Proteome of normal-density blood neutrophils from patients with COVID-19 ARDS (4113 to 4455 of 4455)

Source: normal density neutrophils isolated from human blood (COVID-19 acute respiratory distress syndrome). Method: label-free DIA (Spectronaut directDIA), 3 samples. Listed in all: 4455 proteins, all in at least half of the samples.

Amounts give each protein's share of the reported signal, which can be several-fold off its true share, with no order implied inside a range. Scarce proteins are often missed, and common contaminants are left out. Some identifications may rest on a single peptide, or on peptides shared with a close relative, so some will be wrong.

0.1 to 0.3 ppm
AATK [Q6ZMQ8]
ABHD11 [Q8NFV4]
ACP6 [Q9NPH0]
ACSF2 [Q96CM8]
ADCY7 [P51828]
AGO2 [Q9UKV8]
AGPAT5 [Q9NUQ2]
AGT [P01019]
ALG12 [Q9BV10]
ANAPC1 [Q9H1A4]
ANAPC4 [Q9UJX5]
ANKLE2 [Q86XL3]
ANKRD27 [Q96NW4]
AP4B1 [Q9Y6B7]
AREL1 [O15033]
ARFRP1 [Q13795]
ARHGEF40 [Q8TER5]
ASCC1 [Q8N9N2]
ATP2B1 [P20020]
ATRN [O75882]
B3GLCT [Q6Y288]
BANP [Q8N9N5]
BCCIP [Q9P287]
BRMS1 [Q9HCU9]
C19orf53 [Q9UNZ5]
C4B [P0C0L5]
C9 [P02748]
C9orf72 [Q96LT7]
CA1 [P00915]
CACUL1 [Q86Y37]
CCDC6 [Q16204]
CD38 [P28907]
CDK14/CDK16 [O94921]
CEACAM21 [Q3KPI0]
CEP250 [Q9BV73]
CFLAR [O15519]
CHM [P24386]
CLEC4A [Q9UMR7]
CLK3 [P49761]
CNTRL [Q7Z7A1]
COG1 [Q8WTW3]
COMTD1 [Q86VU5]
CPEB4 [Q17RY0]
CPSF4 [O95639]
CRADD [P78560]
CRTC2 [Q53ET0]
CSGALNACT1 [Q8TDX6]
CUX1 [P39880]
CWC22 [Q9HCG8]
CXCL8 [P10145]
DBT [P11182]
DCP1A [Q9NPI6]
DDX41 [Q9UJV9]
DGAT2 [Q96PD7]
DICER1 [Q9UPY3]
DLG1 [Q12959]
DNAJC10 [Q8IXB1]
DOCK10 [Q96BY6]
DPM3 [Q9P2X0]
DTNBP1 [Q96EV8]
DUSP12 [Q9UNI6]
DYM [Q7RTS9]
EDC3 [Q96F86]
EIF1B [O60739]
EIF2AK4 [Q9P2K8]
ERG [P11308]
EXOSC7 [Q15024]
EXOSC9 [Q06265]
FAM151B [Q6UXP7]
FAM53C [Q9NYF3]
FCHO1 [O14526]
FIG4 [Q92562]
FKBP11 [Q9NYL4]
GCC2 [Q8IWJ2]
GDPGP1 [Q6ZNW5]
GGACT [Q9BVM4]
GLS [O94925]
GNPNAT1 [Q96EK6]
GP1BA [P07359]
GPR141 [Q7Z602]
GSTZ1 [O43708]
GTF2H2/GTF2H2C [Q13888]
GXYLT1 [Q4G148]
H2BC3 [P33778]
H2BC5 [P58876]
HAL [P42357]
HIGD1A [Q9Y241]
HOMER3 [Q9NSC5]
HSP90AB4P [Q58FF6]
IFRD1 [O00458]
IGHG3 [P01860]
IGHV3-23/IGHV3-30/IGHV3-30-5 [P01764]
ING1 [Q9UK53]
IPO8 [O15397]
JCHAIN [P01591]
KDM4B [O94953]
KNTC1 [P50748]
L2HGDH [Q9H9P8]
LAGE3 [Q14657]
LAS1L [Q9Y4W2]
LIN7A/LIN7C [O14910]
LZTFL1 [Q9NQ48]
MAIP1 [Q8WWC4]
MAP3K8 [P41279]
MAPKAP1 [Q9BPZ7]
MBD4 [O95243]
MED4 [Q9NPJ6]
METTL14 [Q9HCE5]
MLF2 [Q15773]
MMTAG2 [Q9BU76]
MRPL1 [Q9BYD6]
MRPL4 [Q9BYD3]
MRPL47 [Q9HD33]
MSH6 [P52701]
MT2A/MT1E/MT1G/… [P02795]
MTF1 [Q14872]
MTM1 [Q13496]
MTMR1 [Q13613]
NAT10 [Q9H0A0]
NCEH1 [Q6PIU2]
NCOA7 [Q8NI08]
NLRC5 [Q86WI3]
NOP9 [Q86U38]
NPC1 [O15118]
NSMCE3 [Q96MG7]
NT5DC3 [Q86UY8]
NTMT1 [Q9BV86]
OMA1 [Q96E52]
ORMDL3 [Q8N138]
PAFAH2 [Q99487]
PCMTD1 [Q96MG8]
PDE4D [Q08499]
PHOSPHO1 [Q8TCT1]
PI4K2A [Q9BTU6]
PICK1 [Q9NRD5]
PIGN [O95427]
PLOD3 [O60568]
PM20D2 [Q8IYS1]
PMF1 [Q6P1K2]
POLD1 [P28340]
POLR2I [P36954]
POM121C/POM121 [A8CG34]
POT1 [Q9NUX5]
PPCDC [Q96CD2]
PPP1R10 [Q96QC0]
PRCC [Q92733]
PRMT2 [P55345]
PRSS33 [Q8NF86]
PTMS [P20962]
PTPMT1 [Q8WUK0]
PXMP2 [Q9NR77]
RABGGTB [P53611]
RAPGEF2 [Q9Y4G8]
RCN2 [Q14257]
RETSAT [Q6NUM9]
REXO2 [Q9Y3B8]
RMND5A [Q9H871]
RNGTT [O60942]
RPRD1A [Q96P16]
RPRD2 [Q5VT52]
RPTOR [Q8N122]
RRAGD [Q9NQL2]
RRAS [P10301]
RTN2 [O75298]
RWDD1 [Q9H446]
SAAL1 [Q96ER3]
SCRN3 [Q0VDG4]
SEMA4D [Q92854]
SENP8 [Q96LD8]
SEPSECS [Q9HD40]
SERPINF2 [P08697]
SF3B5 [Q9BWJ5]
SIGLEC7 [Q9Y286]
SIK3 [Q9Y2K2]
SIN3B [O75182]
SLC22A4 [Q9H015]
SLC25A52/SLC25A51 [Q3SY17]
SLC26A6 [Q9BXS9]
SLC35B1 [P78383]
SLC35D1 [Q9NTN3]
SLC36A4 [Q6YBV0]
SLC4A1 [P02730]
SLC66A2 [Q8N2U9]
SLC9A6 [Q92581]
SNX10 [Q9Y5X0]
SOAT1 [P35610]
SRP19 [P09132]
SSNA1 [O43805]
STK39 [Q9UEW8]
STRADA [Q7RTN6]
STX18 [Q9P2W9]
SUPT3H [O75486]
SYVN1 [Q86TM6]
TAB2 [Q9NYJ8]
TAF6 [P49848]
TARBP1 [Q13395]
TATDN1 [Q6P1N9]
TBC1D10A [Q9BXI6]
TBC1D23 [Q9NUY8]
TECPR1 [Q7Z6L1]
TFIP11 [Q9UBB9]
THOC5 [Q13769]
TIMM9 [Q9Y5J7]
TLR5 [O60602]
TMA16 [Q96EY4]
TMEM41B [Q5BJD5]
TMT1B [Q6UX53]
TNFSF13B [Q9Y275]
TOMM7 [Q9P0U1]
TPK1 [Q9H3S4]
TRAF6 [Q9Y4K3]
TREX1 [Q9NSU2]
TSC2 [P49815]
TSPAN2 [O60636]
TTYH3 [Q9C0H2]
UAP1 [Q16222]
UBAC1 [Q9BSL1]
UBE2G1 [P62253]
VPS37C [A5D8V6]
VPS54 [Q9P1Q0]
XPO5 [Q9HAV4]
YEATS4 [O95619]
ZBED1 [O96006]
ZC3H13 [Q5T200]
ZFAND1 [Q8TCF1]
ZFP36L1 [Q07352]
ZFYVE26 [Q68DK2]
ZFYVE27 [Q5T4F4]
ZMAT2 [Q96NC0]
ZMYND8 [Q9ULU4]
ZNF384 [Q8TF68]

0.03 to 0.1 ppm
AFG2B [Q9BVQ7]
AKAP8 [O43823]
ATG16L2 [Q8NAA4]
ATP13A2 [Q9NQ11]
ATRX [P46100]
BPIFA1 [Q9NP55]
C8orf82 [Q6P1X6]
CCDC28A [Q8IWP9]
CCDC97 [Q96F63]
CDC123 [O75794]
CENPA [P49450]
CENPK [Q9BS16]
CENPV [Q7Z7K6]
CERS6 [Q6ZMG9]
CLK4 [Q9HAZ1]
COG5 [Q9UP83]
CPD [O75976]
CSF3R [Q99062]
CYP1B1 [Q16678]
DHX58 [Q96C10]
DNMT1 [P26358]
ELP1 [O95163]
ETV6 [P41212]
FRY [Q5TBA9]
FSTL3 [O95633]
H2BC13 [Q99880]
HECTD1 [Q9ULT8]
HMGXB4 [Q9UGU5]
HUS1 [O60921]
HYI [Q5T013]
IGLL5/IGLC1 [B9A064]
IRAK1 [P51617]
JAK3 [P52333]
KMT2D [O14686]
LARP4B [Q92615]
LRRC15 [Q8TF66]
LYAR [Q9NX58]
MAP3K4 [Q9Y6R4]
MAST2 [Q6P0Q8]
MED24 [O75448]
MMRN1 [Q13201]
MORF4L1 [Q9UBU8]
MRPL14 [Q6P1L8]
MRPL33 [O75394]
MRPL44 [Q9H9J2]
MRPL49 [Q13405]
MRPL53 [Q96EL3]
NAPB [Q9H115]
NDUFB8 [O95169]
NDUFC2-KCTD14/NDUFC2 [E9PQ53]
NELFE [P18615]
NENF [Q9UMX5]
NLRP12 [P59046]
NOL9 [Q5SY16]
NUAK2 [Q9H093]
NUDCD3 [Q8IVD9]
OCRL [Q01968]
ODR4 [Q5SWX8]
ORC2 [Q13416]
P3H1 [Q32P28]
PLCL1 [Q15111]
PNPLA2 [Q96AD5]
POLD3 [Q15054]
PPP1R12B [O60237]
PSME4 [Q14997]
RAD9A [Q99638]
RALBP1 [Q15311]
RALGPS2 [Q86X27]
RAPGEF1 [Q13905]
RFC1 [P35251]
RRP12 [Q5JTH9]
SERPINA7 [P05543]
SHARPIN [Q9H0F6]
SLC48A1 [Q6P1K1]
SMUG1 [Q53HV7]
SPAG7 [O75391]
STARD5 [Q9NSY2]
STAU2 [Q9NUL3]
SUGP2 [Q8IX01]
SZT2 [Q5T011]
TDP1 [Q9NUW8]
TFRC [P02786]
TLR6 [Q9Y2C9]
TPST1 [O60507]
TRANK1 [O15050]
TSC1 [Q92574]
TUBGCP4 [Q9UGJ1]
UAP1L1 [Q3KQV9]
UBE3A [Q05086]
UBE4B [O95155]
WDR45 [Q9Y484]
ZDHHC2 [Q9UIJ5]
ZNF148 [Q9UQR1]
ZYG11B [Q9C0D3]

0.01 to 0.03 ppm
ALPK1 [Q96QP1]
CCNL1 [Q9UK58]
CHTF18 [Q8WVB6]
CNST [Q6PJW8]
DCTPP1 [Q9H773]
DHX30 [Q7L2E3]
FBXW2 [Q9UKT8]
GINS3 [Q9BRX5]
HEATR5A [Q86XA9]
MALT1 [Q9UDY8]
ORC3 [Q9UBD5]
SLC39A9 [Q9NUM3]
SPC24 [Q8NBT2]
TMEM102 [Q8N9M5]
TUBGCP6 [Q96RT7]
YAF2 [Q8IY57]
ZNF414 [Q96IQ9]

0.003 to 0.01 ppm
DDX19A [Q9NUU7]